== SSR4 – Signal sequence receptor subunit 4, Canis lupus ==

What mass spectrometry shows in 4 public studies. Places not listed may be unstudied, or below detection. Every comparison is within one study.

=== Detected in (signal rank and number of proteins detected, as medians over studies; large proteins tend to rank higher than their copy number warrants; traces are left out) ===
- endothelial colony-forming cells	#25 of 7200 (1 study)
- mammary tumor	#650 of 2000 (1 study)

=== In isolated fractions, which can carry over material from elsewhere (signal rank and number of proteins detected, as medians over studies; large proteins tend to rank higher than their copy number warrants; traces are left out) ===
- ileum, mucus	#620 of 3100 (1 study)
- jejunum, mucus	#660 of 3500 (1 study)
- distal colon, mucus	#720 of 3600 (1 study)
- duodenum, mucus	#700 of 3300 (1 study)
- proximal colon, mucus	#760 of 3200 (1 study)
- cecum, mucus	#760 of 2700 (1 study)

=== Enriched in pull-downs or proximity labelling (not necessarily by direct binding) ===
- anti-GFP pull-downs from MDCK-C7 cells expressing tagged human claudins or GFP | claudin 10b pull-down vs GFP alone | 3.5-fold (n=4)
- anti-GFP pull-downs from MDCK-C7 cells expressing tagged human claudins or GFP | claudin 12 pull-down vs GFP alone | 2.9-fold (n=4)
- anti-GFP pull-downs from MDCK-C7 cells expressing tagged human claudins or GFP | claudin 15 pull-down vs GFP alone | 3-fold (n=4)
- anti-GFP pull-downs from MDCK-C7 cells expressing tagged human claudins or GFP | claudin 18.1 pull-down vs GFP alone | 2.2-fold (n=4); this study has 2 more such comparisons